== Mesocricetus auratus Dph2 – 2-(3-amino-3-carboxypropyl)histidine synthase subunit 2 ==

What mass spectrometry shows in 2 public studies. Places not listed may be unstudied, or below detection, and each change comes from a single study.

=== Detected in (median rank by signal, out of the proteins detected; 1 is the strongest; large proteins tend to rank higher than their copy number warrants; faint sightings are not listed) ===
  inferior colliculus  no. 3100 of 5000 (1 study)
  BHK-21 cells  no. 4800 of 7000 (1 study)

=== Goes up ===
  4 °C cold exposure vs 37 °C [hamster BHK-21 fibroblast cells]: 1.5x (n=4)